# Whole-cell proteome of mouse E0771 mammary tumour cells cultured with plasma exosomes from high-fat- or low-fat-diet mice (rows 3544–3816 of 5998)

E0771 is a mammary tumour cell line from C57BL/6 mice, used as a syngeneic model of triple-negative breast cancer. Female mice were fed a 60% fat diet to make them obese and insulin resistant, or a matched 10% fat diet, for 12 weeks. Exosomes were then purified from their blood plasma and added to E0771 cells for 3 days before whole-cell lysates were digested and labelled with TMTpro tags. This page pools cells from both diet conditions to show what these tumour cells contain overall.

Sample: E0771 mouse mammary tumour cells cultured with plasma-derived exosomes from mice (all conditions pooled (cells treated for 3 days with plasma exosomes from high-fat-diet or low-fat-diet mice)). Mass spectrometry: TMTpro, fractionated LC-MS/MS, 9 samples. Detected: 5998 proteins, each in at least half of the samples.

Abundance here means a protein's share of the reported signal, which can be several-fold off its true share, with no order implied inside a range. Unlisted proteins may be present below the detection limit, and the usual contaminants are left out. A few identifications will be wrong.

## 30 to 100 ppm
Abcb6 (ATP-binding cassette sub-family B member 6); Abhd11 (sn-1-specific diacylglycerol lipase ABHD11); Abracl (Costars family protein ABRACL); Acsl1 (Long-chain-fatty-acid--CoA ligase 1); Adam9 (Disintegrin and metalloproteinase domain-containing protein 9); Aebp2 (Zinc finger protein AEBP2); Aen (Apoptosis-enhancing nuclease); Agpat4 (1-acyl-sn-glycerol-3-phosphate acyltransferase delta); Akr1b7 (Aldo-keto reductase family 1 member B7); Alkbh3 (Alpha-ketoglutarate-dependent dioxygenase alkB homolog 3); Amfr (E3 ubiquitin-protein ligase AMFR).
Anapc10 (Anaphase-promoting complex subunit 10); Ano10 (Anoctamin-10); Ap2s1 (AP-2 complex subunit sigma); Arhgap21 (Rho GTPase-activating protein 21); Arhgef17 (Rho guanine nucleotide exchange factor 17); Armt1 (Damage-control phosphatase ARMT1); Arpc1a (Actin-related protein 2/3 complex subunit 1A); Atg4b (Cysteine protease ATG4B); Atg7 (Ubiquitin-like modifier-activating enzyme ATG7); Atp5mf (ATP synthase F(0) complex subunit f, mitochondrial); Atp9b (Probable phospholipid-transporting ATPase IIB).
Bag2 (BAG family molecular chaperone regulator 2); Bap1 (Ubiquitin carboxyl-terminal hydrolase BAP1); Bcas3 (BCAS3 microtubule associated cell migration factor); Bckdhb (2-oxoisovalerate dehydrogenase subunit beta, mitochondrial); Blm (RecQ-like DNA helicase BLM); Bmp1 (Bone morphogenetic protein 1); Bola2 (BolA-like protein 2); Brap (BRCA1-associated protein); Brd3 (Bromodomain-containing protein 3); Brox (BRO1 domain-containing protein BROX); C2cd5 (C2 domain-containing protein 5).
Ca13 (Carbonic anhydrase 13); Ccdc117 (Coiled-coil domain-containing protein 117); Ccdc174 (Coiled-coil domain-containing protein 174); Ccdc186 (Coiled-coil domain-containing protein 186); Cchcr1 (Coiled-coil alpha-helical rod protein 1); Ccnk (Cyclin-K); Cdc42ep1 (Cdc42 effector protein 1); Cdca7l (Cell division cycle-associated 7-like protein); Cdk7 (Cyclin-dependent kinase 7); Cdr2l (Cerebellar degeneration-related protein 2-like); Cds2 (Phosphatidate cytidylyltransferase 2).
Cep128 (Centrosomal protein of 128 kDa); Cep131 (Centrosomal protein of 131 kDa); Chchd4 (Mitochondrial intermembrane space import and assembly protein 40); Chchd6 (MICOS complex subunit Mic25); Chmp2a (Charged multivesicular body protein 2a); Ckap2l (Cytoskeleton-associated protein 2-like); Cnot9 (CCR4-NOT transcription complex subunit 9); Coasy (Bifunctional coenzyme A synthase); Col18a1 (Collagen alpha-1(XVIII) chain); Col4a2 (Collagen alpha-2(IV) chain); Commd1 (COMM domain-containing protein 1).
Commd6 (COMM domain-containing protein 6); Cotl1 (Coactosin-like protein); Cpne3 (Copine-3); Cpsf7 (Cleavage and polyadenylation specificity factor subunit 7); Crocc (Rootletin); Crtap (Cartilage-associated protein); Ctdspl2 (CTD small phosphatase-like protein 2); Ctnnal1 (Alpha-catulin); Ctu1 (Cytoplasmic tRNA 2-thiolation protein 1); Cuedc2 (CUE domain-containing protein 2); Cwc15 (Spliceosome-associated protein CWC15 homolog).
Dbr1 (Lariat debranching enzyme); Ddah1 (N(G),N(G)-dimethylarginine dimethylaminohydrolase 1); Denr (Density-regulated protein); Dhrs4 (Dehydrogenase/reductase SDR family member 4); Dmac2l (ATP synthase subunit s, mitochondrial); Dnajb6 (DnaJ homolog subfamily B member 6); Dnajc5 (DnaJ homolog subfamily C member 5); Dnttip1 (Deoxynucleotidyltransferase terminal-interacting protein 1); Eif2b2 (Translation initiation factor eIF2B subunit beta); Emc8 (ER membrane protein complex subunit 8); Eml2 (Echinoderm microtubule-associated protein-like 2).
Exog (Nuclease EXOG, mitochondrial); Exosc3 (Exosome complex component RRP40); Fbln2 (Fibulin-2); Fer (Tyrosine-protein kinase Fer); Filip1l (Filamin A-interacting protein 1-like); Galt (Galactose-1-phosphate uridylyltransferase); Ggnbp2 (Gametogenetin-binding protein 2); Gipc1 (PDZ domain-containing protein GIPC1); Gli3 (Transcriptional activator GLI3); Gmppa (Mannose-1-phosphate guanylyltransferase regulatory subunit alpha); Gnb2 (Guanine nucleotide-binding protein G(I)/G(S)/G(T) subunit beta-2).
Gnl3l (Guanine nucleotide-binding protein-like 3-like protein); Gns (N-acetylglucosamine-6-sulfatase); Golph3l (Golgi phosphoprotein 3-like); Gpr107 (Protein GPR107); Gpsm2 (G-protein-signaling modulator 2); Gramd4 (GRAM domain-containing protein 4); Grhpr (Glyoxylate reductase/hydroxypyruvate reductase); Gtf2e1 (General transcription factor IIE subunit 1); Guk1 (Guanylate kinase); Haus3 (HAUS augmin-like complex subunit 3); Haus8 (HAUS augmin-like complex subunit 8).
Hccs (Holocytochrome c-type synthase); Hddc2 (5'-deoxynucleotidase HDDC2); Hdhd2 (Haloacid dehalogenase-like hydrolase domain-containing protein 2); Helb (DNA helicase B); Hook2 (Protein Hook homolog 2); Hpdl (4-hydroxyphenylpyruvate dioxygenase-like protein); Hps6 (BLOC-2 complex member HPS6); Hyls1 (Centriolar and ciliogenesis-associated protein HYLS1); Ift81 (Intraflagellar transport protein 81 homolog); Ints2 (Integrator complex subunit 2); Ipo7 (Importin-7).
Iqsec1 (IQ motif and SEC7 domain-containing protein 1); Junb (Transcription factor JunB); Kalrn (Kalirin); Kansl3 (KAT8 regulatory NSL complex subunit 3); Kat2a (Histone acetyltransferase KAT2A); Kcmf1 (E3 ubiquitin-protein ligase KCMF1); Kiaa0513 (Uncharacterized protein KIAA0513); Klc2 (Kinesin light chain 2); Klc3 (Kinesin light chain 3); Kri1 (Protein KRI1 homolog); Ksr1 (Kinase suppressor of Ras 1).
Lactb2 (Endoribonuclease LACTB2); Las1l (Ribosomal biogenesis protein LAS1L); Maco1 (Macoilin); Mapk12 (Mitogen-activated protein kinase 12); Mapre3 (Microtubule-associated protein RP/EB family member 3); Mbd1 (Methyl-CpG-binding domain protein 1); Mcl1 (Induced myeloid leukemia cell differentiation protein Mcl-1 homolog); Mcph1 (Microcephalin); Mcu (Calcium uniporter protein, mitochondrial); Mecp2 (Methyl-CpG-binding protein 2); Men1 (Menin).
Mettl2 (tRNA N(3)-cytidine methyltransferase METTL2); Mfap3 (Microfibril-associated glycoprotein 3); Mff (Mitochondrial fission factor); Mfge8 (Lactadherin); Mkrn2 (E3 ubiquitin-protein ligase makorin-2); Mlf2 (Myeloid leukemia factor 2); Mrpl49 (Large ribosomal subunit protein mL49); Mrps16 (Small ribosomal subunit protein bS16m); Mta3 (Metastasis-associated protein MTA3); Mtif3 (Translation initiation factor IF-3, mitochondrial); Mysm1 (Deubiquitinase MYSM1).
Ncbp3 (Nuclear cap-binding protein subunit 3); Ndufa5 (NADH dehydrogenase [ubiquinone] 1 alpha subcomplex subunit 5); Ndufb7 (NADH dehydrogenase [ubiquinone] 1 beta subcomplex subunit 7); Nelfcd (Negative elongation factor D); Nfatc2ip (NFATC2-interacting protein); Nfib (Nuclear factor 1 B-type); Nfrkb (Nuclear factor related to kappa-B-binding protein); Nip7 (60S ribosome subunit biogenesis protein NIP7 homolog); Nme7 (Nucleoside diphosphate kinase homolog 7); Nsd3 (Histone-lysine N-methyltransferase NSD3); Nup35 (Nucleoporin NUP35).
Nusap1 (Nucleolar and spindle-associated protein 1); Nxn (Nucleoredoxin); Orc6 (Origin recognition complex subunit 6); Ovca2 (Esterase OVCA2); Pccb (Propionyl-CoA carboxylase beta chain, mitochondrial); Pde12 (2',5'-phosphodiesterase 12); Pdk1 ([Pyruvate dehydrogenase (acetyl-transferring)] kinase isozyme 1, mitochondrial); Pdrg1 (p53 and DNA damage-regulated protein 1); Pecr (Peroxisomal trans-2-enoyl-CoA reductase); Pex39 (Peroxisomal biogenesis factor 39); Pex5 (Peroxisomal targeting signal 1 receptor).
Pgm2 (Phosphopentomutase); Pgm3 (Phosphoacetylglucosamine mutase); Phf21a (PHD finger protein 21A); Pih1d1 (PIH1 domain-containing protein 1); Pik3c3 (Phosphatidylinositol 3-kinase catalytic subunit type 3); Pik3r1 (Phosphatidylinositol 3-kinase regulatory subunit alpha); Pinx1 (PIN2/TERF1-interacting telomerase inhibitor 1); Pir (Pirin); Pnpo (Pyridoxine-5'-phosphate oxidase); Pofut1 (GDP-fucose protein O-fucosyltransferase 1); Pol (Retrovirus-related Pol polyprotein).
Polr3d (DNA-directed RNA polymerase III subunit RPC4); Polr3g (DNA-directed RNA polymerase III subunit RPC7); Pom121 (Nuclear envelope pore membrane protein POM 121); Pon3 (Serum paraoxonase/lactonase 3); Ppp1cc (Serine/threonine-protein phosphatase PP1-gamma catalytic subunit); Ppp3r1 (Calcineurin subunit B type 1); Prdm5 (PR domain zinc finger protein 5); Prkdc (DNA-dependent protein kinase catalytic subunit); Prps2 (Ribose-phosphate pyrophosphokinase 2); Prpsap2 (Phosphoribosyl pyrophosphate synthase-associated protein 2); Psmc3ip (Homologous-pairing protein 2 homolog).
Ptgfrn (Prostaglandin F2 receptor negative regulator); Qdpr (Dihydropteridine reductase); R3hcc1 (R3H and coiled-coil domain-containing protein 1); Rab35 (Ras-related protein Rab-35); Rab40c (Ras-related protein Rab-40C); Rasa4 (Ras GTPase-activating protein 4); Reps1 (RalBP1-associated Eps domain-containing protein 1); Rhbdf2 (Inactive rhomboid protein 2); Riox1 (Ribosomal oxygenase 1); Rlim (E3 ubiquitin-protein ligase RLIM); Rnf149 (E3 ubiquitin-protein ligase RNF149).
Rpn2 (Dolichyl-diphosphooligosaccharide--protein glycosyltransferase subunit 2); Rps27 (Small ribosomal subunit protein eS27); Rrp36 (Ribosomal RNA processing protein 36 homolog); Rsbn1 (Lysine-specific demethylase 9); Rtf1 (RNA polymerase-associated protein RTF1 homolog); Sap30bp (SAP30-binding protein); Sar1b (Small COPII coat GTPase SAR1B); Sbf1 (Myotubularin-related protein 5); Senp1 (Sentrin-specific protease 1); Sephs2 (Selenide, water dikinase 2); Sf3b5 (Splicing factor 3B subunit 5).
Sirt6 (NAD-dependent protein deacylase sirtuin-6); Sirt7 (NAD-dependent protein deacetylase sirtuin-7); Ska2 (SKA complex subunit 2); Skic8 (Superkiller complex protein 8); Slc25a28 (Mitoferrin-2); Slc38a10 (Solute carrier family 38 member 10); Slc9a1 (Sodium/hydrogen exchanger 1); Smarcal1 (SWI/SNF-related matrix-associated actin-dependent regulator of chromatin subfamily A-like protein 1); Snrpc (U1 small nuclear ribonucleoprotein C); Snx17 (Sorting nexin-17); Snx7 (Sorting nexin-7).
Sos1 (Son of sevenless homolog 1); Spg21 (Maspardin); Ssbp1 (Single-stranded DNA-binding protein, mitochondrial); Ssu72 (RNA polymerase II subunit A C-terminal domain phosphatase SSU72); Strn3 (Striatin-3); Stt3a (Dolichyl-diphosphooligosaccharide--protein glycosyltransferase subunit STT3A); Stxbp5 (Syntaxin-binding protein 5); Synj2bp (Synaptojanin-2-binding protein); Taf5l (TAF5-like RNA polymerase II p300/CBP-associated factor-associated factor 65 kDa subunit 5L); Taf6 (Transcription initiation factor TFIID subunit 6); Taok3 (Serine/threonine-protein kinase TAO3).
Tbc1d10b (TBC1 domain family member 10B); Tdrd3 (Tudor domain-containing protein 3); Terf2 (Telomeric repeat-binding factor 2); Tgfb1 (Transforming growth factor beta-1 proprotein); Tia1 (Cytotoxic granule associated RNA binding protein TIA1); Timm10 (Mitochondrial import inner membrane translocase subunit Tim10); Tm9sf2 (Transmembrane 9 superfamily member 2); Tmed5 (Transmembrane emp24 domain-containing protein 5); Tmem59 (Transmembrane protein 59); Tmx1 (Thioredoxin-related transmembrane protein 1); Tnfrsf9 (Tumor necrosis factor receptor superfamily member 9).
Tns3 (Tensin-3); Top3a (DNA topoisomerase 3-alpha); Tpp1 (Tripeptidyl-peptidase 1); Traf3ip2 (E3 ubiquitin ligase TRAF3IP2); Trim65 (E3 ubiquitin-protein ligase TRIM65); Trio (Triple functional domain protein); Ttc39b (Tetratricopeptide repeat protein 39B); Ttf1 (Transcription termination factor 1); Ttk (Dual specificity protein kinase TTK); Ttn (Titin); Tulp3 (Tubby-related protein 3).
Ube2q1 (Ubiquitin-conjugating enzyme E2 Q1); Ufd1 (Ubiquitin recognition factor in ER-associated degradation protein 1); Unc119b (Protein unc-119 homolog B); Usp33 (Ubiquitin carboxyl-terminal hydrolase 33); Utp14b (U3 small nucleolar RNA-associated protein 14 homolog B); Vamp8 (Vesicle-associated membrane protein 8); Vma22 (Vacuolar ATPase assembly protein VMA22); Vps11 (Vacuolar protein sorting-associated protein 11 homolog); Vps13a (Intermembrane lipid transfer protein VPS13A); Vps33a (Vacuolar protein sorting-associated protein 33A); Vps36 (Vacuolar protein-sorting-associated protein 36).
Wdr11 (WD repeat-containing protein 11); Wdr83 (WD repeat domain-containing protein 83); Yod1 (Ubiquitin thioesterase OTU1); Zfpl1 (Zinc finger protein-like 1); Zfyve26 (Zinc finger FYVE domain-containing protein 26); Zkscan3 (Zinc finger protein with KRAB and SCAN domains 3); Zmiz1 (Zinc finger MIZ domain-containing protein 1); Znf865 (Zinc finger protein 865); Znhit2 (Zinc finger HIT domain-containing protein 2).